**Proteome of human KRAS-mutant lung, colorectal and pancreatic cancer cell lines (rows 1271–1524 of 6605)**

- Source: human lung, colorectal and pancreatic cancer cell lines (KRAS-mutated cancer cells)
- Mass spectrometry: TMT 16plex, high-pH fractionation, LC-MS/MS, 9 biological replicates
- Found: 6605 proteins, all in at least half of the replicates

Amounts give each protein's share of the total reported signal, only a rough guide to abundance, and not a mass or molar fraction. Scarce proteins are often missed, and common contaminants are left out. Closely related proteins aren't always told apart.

gene,protein_name,abundance (%)
RPLP1,Large ribosomal subunit protein P1,0.021
NUBP2,Cytosolic Fe-S cluster assembly factor NUBP2,0.021
MIX23,Protein MIX23,0.021
CPNE3,Copine-3,0.021
PNP,Purine nucleoside phosphorylase,0.021
LACTB2,Endoribonuclease LACTB2,0.021
BCAS2,Pre-mRNA-splicing factor SPF27,0.021
CRK,Adapter molecule crk,0.021
NAA50,N-alpha-acetyltransferase 50,0.021
MAGED2,Melanoma-associated antigen D2,0.021
CYB5B,Cytochrome b5 type B,0.021
CPD,Carboxypeptidase D,0.021
DYNLL2,"Dynein light chain 2, cytoplasmic",0.021
WASHC5,WASH complex subunit 5,0.021
PFDN2,Prefoldin subunit 2,0.021
PSMB7,Proteasome subunit beta type-7,0.021
COASY,Bifunctional coenzyme A synthase,0.021
RBM15,RNA-binding protein 15,0.021
LYAR,Cell growth-regulating nucleolar protein,0.021
MAP2K2,Dual specificity mitogen-activated protein kinase kinase 2,0.021
NDUFA10,"NADH dehydrogenase [ubiquinone] 1 alpha subcomplex subunit 10, mitochondrial",0.021
VDAC3,Non-selective voltage-gated ion channel VDAC3,0.021
RRS1,Ribosome biogenesis regulatory protein homolog,0.021
PICALM,Phosphatidylinositol-binding clathrin assembly protein,0.021
TNPO3,Transportin-3,0.021
TBCD,Tubulin-specific chaperone D,0.021
DNAJC11,DnaJ homolog subfamily C member 11,0.021
ITGA3,Integrin alpha-3,0.021
SOD2,"Superoxide dismutase [Mn], mitochondrial",0.021
UFD1,Ubiquitin recognition factor in ER-associated degradation protein 1,0.021
PPP5C,Serine/threonine-protein phosphatase 5,0.021
TBCE,Tubulin-specific chaperone E,0.02
PRKAR1A,cAMP-dependent protein kinase type I-alpha regulatory subunit,0.02
OSBPL3,Oxysterol-binding protein-related protein 3,0.02
NUP107,Nuclear pore complex protein Nup107,0.02
EIF4H,Eukaryotic translation initiation factor 4H,0.02
TBL2,Transducin beta-like protein 2,0.02
NELFCD,Negative elongation factor C/D,0.02
ATG7,Ubiquitin-like modifier-activating enzyme ATG7,0.02
TUBB6,Tubulin beta-6 chain,0.02
H1-10,Histone H1.10,0.02
AASDHPPT,L-aminoadipate-semialdehyde dehydrogenase-phosphopantetheinyl transferase,0.02
NSUN5,28S rRNA (cytosine-C(5))-methyltransferase,0.02
NHERF1,Na(+)/H(+) exchange regulatory cofactor NHE-RF1,0.02
NCEH1,Neutral cholesterol ester hydrolase 1,0.02
RFC1,Replication factor C subunit 1,0.02
CTPS2,CTP synthase 2,0.02
SRSF9,Serine/arginine-rich splicing factor 9,0.02
SEC11A,Signal peptidase complex catalytic subunit SEC11A,0.02
RASA1,Ras GTPase-activating protein 1,0.02
ECI2,Enoyl-CoA delta isomerase 2,0.02
RPL22,Large ribosomal subunit protein eL22,0.02
REXO2,"Oligoribonuclease, mitochondrial",0.02
IGBP1,Immunoglobulin-binding protein 1,0.02
TFG,Protein TFG,0.02
KDM1A,Lysine-specific histone demethylase 1A,0.02
SLC16A3,Monocarboxylate transporter 4,0.02
CLPX,"ATP-dependent clpX-like chaperone, mitochondrial",0.02
ZPR1,Zinc finger protein ZPR1,0.02
MAT2B,Methionine adenosyltransferase 2 subunit beta,0.02
RPRD1B,Regulation of nuclear pre-mRNA domain-containing protein 1B,0.02
STUB1,E3 ubiquitin-protein ligase CHIP,0.02
AGFG1,Arf-GAP domain and FG repeat-containing protein 1,0.02
SSR1,Translocon-associated protein subunit alpha,0.02
SACM1L,Phosphatidylinositol-3-phosphatase SAC1,0.02
DDX50,ATP-dependent RNA helicase DDX50,0.02
NELFB,Negative elongation factor B,0.02
ACY1,Aminoacylase-1,0.02
THOC5,THO complex subunit 5,0.02
DECR1,"2,4-dienoyl-CoA reductase [(3E)-enoyl-CoA-producing], mitochondrial",0.02
RAB3GAP1,Rab3 GTPase-activating protein catalytic subunit,0.02
GALNT2,Polypeptide N-acetylgalactosaminyltransferase 2,0.02
TUBGCP2,Gamma-tubulin complex component 2,0.02
SEPHS1,"Selenide, water dikinase 1",0.02
THOC1,THO complex subunit 1,0.02
RPL27A,Large ribosomal subunit protein uL15,0.02
BANF1,Barrier-to-autointegration factor,0.02
CTSB,Cathepsin B,0.02
POFUT1,GDP-fucose protein O-fucosyltransferase 1,0.02
CISD2,CDGSH iron-sulfur domain-containing protein 2,0.02
VAT1,Synaptic vesicle membrane protein VAT-1 homolog,0.02
SNX8,Sorting nexin-8,0.02
RBM27,RNA-binding protein 27,0.02
ASL,Argininosuccinate lyase,0.02
GSTK1,Glutathione S-transferase kappa 1,0.02
MIF,Macrophage migration inhibitory factor,0.02
PAPSS2,Bifunctional 3'-phosphoadenosine 5'-phosphosulfate synthase 2,0.02
HMCES,Abasic site processing protein HMCES,0.02
PCNP,PEST proteolytic signal-containing nuclear protein,0.02
ACP1,Low molecular weight phosphotyrosine protein phosphatase,0.02
PDXDC1,Pyridoxal-dependent decarboxylase domain-containing protein 1,0.02
UBE2C,Ubiquitin-conjugating enzyme E2 C,0.02
AUP1,Lipid droplet-regulating VLDL assembly factor AUP1,0.02
TRIP10,Cdc42-interacting protein 4,0.02
TMPO,"Lamina-associated polypeptide 2, isoform alpha",0.02
NUDT5,ADP-sugar pyrophosphatase,0.019
TTI2,TELO2-interacting protein 2,0.019
NCLN,BOS complex subunit NCLN,0.019
DDX10,Probable ATP-dependent RNA helicase DDX10,0.019
VPS11,Vacuolar protein sorting-associated protein 11 homolog,0.019
ME2,"NAD-dependent malic enzyme, mitochondrial",0.019
CDV3,Protein CDV3 homolog,0.019
XAB2,Pre-mRNA-splicing factor SYF1,0.019
MPHOSPH10,U3 small nucleolar ribonucleoprotein protein MPP10,0.019
LSS,Lanosterol synthase,0.019
ARHGAP35,Rho GTPase-activating protein 35,0.019
PSME4,Proteasome activator complex subunit 4,0.019
ERH,Enhancer of rudimentary homolog,0.019
CNN3,Calponin-3,0.019
PPA2,"Inorganic pyrophosphatase 2, mitochondrial",0.019
SUGP2,SURP and G-patch domain-containing protein 2,0.019
EIF2B3,Translation initiation factor eIF2B subunit gamma,0.019
RAB5C,Ras-related protein Rab-5C,0.019
RPS6KA1,Ribosomal protein S6 kinase alpha-1,0.019
TIMM50,Mitochondrial import inner membrane translocase subunit TIM50,0.019
SNAP29,Synaptosomal-associated protein 29,0.019
FNTA,Protein farnesyltransferase/geranylgeranyltransferase type-1 subunit alpha,0.019
BIN1,Myc box-dependent-interacting protein 1,0.019
MRPL40,Large ribosomal subunit protein mL40,0.019
RAB35,Ras-related protein Rab-35,0.019
TSG101,Tumor susceptibility gene 101 protein,0.019
RFC3,Replication factor C subunit 3,0.019
POLA1,DNA polymerase alpha catalytic subunit,0.019
POLR1B,DNA-directed RNA polymerase I subunit RPA2,0.019
NAPRT,Nicotinate phosphoribosyltransferase,0.019
SERPINB5,Serpin B5,0.019
TIPRL,TIP41-like protein,0.019
CNPY3,Protein canopy homolog 3,0.019
RAB18,Ras-related protein Rab-18,0.019
SLIRP,"SRA stem-loop-interacting RNA-binding protein, mitochondrial",0.019
XPOT,Exportin-T,0.019
MTOR,Serine/threonine-protein kinase mTOR,0.019
H2AZ2,Histone H2A.V,0.019
DDOST,Dolichyl-diphosphooligosaccharide--protein glycosyltransferase 48 kDa subunit,0.019
NDUFAB1,"Acyl carrier protein, mitochondrial",0.019
IMP3,U3 small nucleolar ribonucleoprotein protein IMP3,0.019
USP11,Ubiquitin carboxyl-terminal hydrolase 11,0.019
POLR1E,DNA-directed RNA polymerase I subunit RPA49,0.019
RAE1,mRNA export factor RAE1,0.019
OCIAD2,OCIA domain-containing protein 2,0.019
MT-CO2,Cytochrome c oxidase subunit 2,0.019
PRRC2A,Protein PRRC2A,0.019
SETX,Probable helicase senataxin,0.019
RAB10,Ras-related protein Rab-10,0.019
GBE1,"1,4-alpha-glucan-branching enzyme",0.019
HAT1,Histone acetyltransferase type B catalytic subunit,0.019
NOL6,Nucleolar protein 6,0.019
NKRF,NF-kappa-B-repressing factor,0.019
CENPF,Centromere protein F,0.019
XPO7,Exportin-7,0.019
CUL4A,Cullin-4A,0.019
CRKL,Crk-like protein,0.019
DLG1,Disks large homolog 1,0.019
ECE1,Endothelin-converting enzyme 1,0.019
UTP6,U3 small nucleolar RNA-associated protein 6 homolog,0.019
EDF1,Endothelial differentiation-related factor 1,0.019
SRM,Spermidine synthase,0.019
UBE4B,Ubiquitin conjugation factor E4 B,0.019
RPL38,Large ribosomal subunit protein eL38,0.019
DUSP3,Dual specificity protein phosphatase 3,0.019
ZC3H14,Zinc finger CCCH domain-containing protein 14,0.019
LNPEP,Leucyl-cystinyl aminopeptidase,0.019
SAFB2,Scaffold attachment factor B2,0.019
EEF1A1,Elongation factor 1-alpha 1,0.019
RAB1A,Ras-related protein Rab-1A,0.019
DYNLL1,"Dynein light chain 1, cytoplasmic",0.019
RHEB,GTP-binding protein Rheb,0.019
RFC4,Replication factor C subunit 4,0.019
DCPS,m7GpppX diphosphatase,0.019
EIF3K,Eukaryotic translation initiation factor 3 subunit K,0.019
LSM7,U6 snRNA-associated Sm-like protein LSm7,0.019
EMG1,Ribosomal RNA small subunit methyltransferase NEP1,0.018
USP24,Ubiquitin carboxyl-terminal hydrolase 24,0.018
GNS,N-acetylglucosamine-6-sulfatase,0.018
MTA1,Metastasis-associated protein MTA1,0.018
DNTTIP2,Deoxynucleotidyltransferase terminal-interacting protein 2,0.018
AMPD2,AMP deaminase 2,0.018
PLCB3,"1-phosphatidylinositol 4,5-bisphosphate phosphodiesterase beta-3",0.018
CWF19L1,CWF19-like protein 1,0.018
ISG15,Ubiquitin-like protein ISG15,0.018
ARPC1B,Actin-related protein 2/3 complex subunit 1B,0.018
PDCD6,Programmed cell death protein 6,0.018
THRAP3,Thyroid hormone receptor-associated protein 3,0.018
NDUFA2,NADH dehydrogenase [ubiquinone] 1 alpha subcomplex subunit 2,0.018
PSMB5,Proteasome subunit beta type-5,0.018
LSG1,Large subunit GTPase 1 homolog,0.018
DDT,D-dopachrome decarboxylase,0.018
SRP14,Signal recognition particle 14 kDa protein,0.018
ZGPAT,Zinc finger CCCH-type with G patch domain-containing protein,0.018
UPF2,Regulator of nonsense transcripts 2,0.018
IDH3A,"Isocitrate dehydrogenase [NAD] subunit alpha, mitochondrial",0.018
ARFIP1,Arfaptin-1,0.018
STXBP3,Syntaxin-binding protein 3,0.018
CPSF3,Cleavage and polyadenylation specificity factor subunit 3,0.018
CTSA,Lysosomal protective protein,0.018
G3BP2,Ras GTPase-activating protein-binding protein 2,0.018
WDR18,WD repeat-containing protein 18,0.018
PDHA1,"Pyruvate dehydrogenase E1 component subunit alpha, somatic form, mitochondrial",0.018
RIC8A,Chaperone Ric-8A,0.018
RAD21,Double-strand-break repair protein rad21 homolog,0.018
ZC3HAV1,Zinc finger CCCH-type antiviral protein 1,0.018
CDC42BPB,Serine/threonine-protein kinase MRCK beta,0.018
BPNT1,"3'(2'),5'-bisphosphate nucleotidase 1",0.018
CLTA,Clathrin light chain A,0.018
POLDIP2,Polymerase delta-interacting protein 2,0.018
SEC23B,Protein transport protein Sec23B,0.018
EXOC5,Exocyst complex component 5,0.018
CTR9,RNA polymerase-associated protein CTR9 homolog,0.018
HIP1,Huntingtin-interacting protein 1,0.018
BAG2,BAG family molecular chaperone regulator 2,0.018
VRK1,Serine/threonine-protein kinase VRK1,0.018
NUP85,Nuclear pore complex protein Nup85,0.018
SCRN1,Secernin-1,0.018
APMAP,Adipocyte plasma membrane-associated protein,0.018
MCMBP,Mini-chromosome maintenance complex-binding protein,0.018
NAPA,Alpha-soluble NSF attachment protein,0.018
CHAMP1,Chromosome alignment-maintaining phosphoprotein 1,0.018
NT5C2,Cytosolic purine 5'-nucleotidase,0.018
AKAP13,A-kinase anchor protein 13,0.018
BLVRB,Flavin reductase (NADPH),0.018
SAP18,Histone deacetylase complex subunit SAP18,0.018
HTRA2,"Serine protease HTRA2, mitochondrial",0.018
MTHFD2,"Bifunctional methylenetetrahydrofolate dehydrogenase/cyclohydrolase, mitochondrial",0.018
GNL3L,Guanine nucleotide-binding protein-like 3-like protein,0.018
CEMIP2,Cell surface hyaluronidase CEMIP2,0.018
CPSF2,Cleavage and polyadenylation specificity factor subunit 2,0.018
LYPLA1,Acyl-protein thioesterase 1,0.018
RB1,Retinoblastoma-associated protein,0.018
PGRMC2,Membrane-associated progesterone receptor component 2,0.018
ATAD2,ATPase family AAA domain-containing protein 2,0.018
FIS1,Mitochondrial fission 1 protein,0.018
VPS45,Vacuolar protein sorting-associated protein 45,0.018
ARF6,ADP-ribosylation factor 6,0.018
MTR,Methionine synthase,0.018
RTF2,Replication termination factor 2,0.018
PBDC1,Protein PBDC1,0.018
ARHGEF2,Rho guanine nucleotide exchange factor 2,0.018
TSNAX,Translin-associated protein X,0.018
MRPL45,Large ribosomal subunit protein mL45,0.018
IVD,"Isovaleryl-CoA dehydrogenase, mitochondrial",0.018
DNMBP,Dynamin-binding protein,0.018
MMUT,"Methylmalonyl-CoA mutase, mitochondrial",0.018
CARHSP1,Calcium-regulated heat-stable protein 1,0.018
NUP88,Nuclear pore complex protein Nup88,0.018
TM9SF3,Transmembrane 9 superfamily member 3,0.018
CAPZA1,F-actin-capping protein subunit alpha-1,0.018
GNPDA1,Glucosamine-6-phosphate deaminase 1,0.018
GATD1,Glutamine amidotransferase-like class 1 domain-containing protein 1,0.018
PITPNB,Phosphatidylinositol transfer protein beta isoform,0.018
GTF2E1,General transcription factor IIE subunit 1,0.018
SNX2,Sorting nexin-2,0.018
NUP58,Nucleoporin p58/p45,0.017
PCYT1A,Choline-phosphate cytidylyltransferase A,0.017
GTF2B,Transcription initiation factor IIB,0.017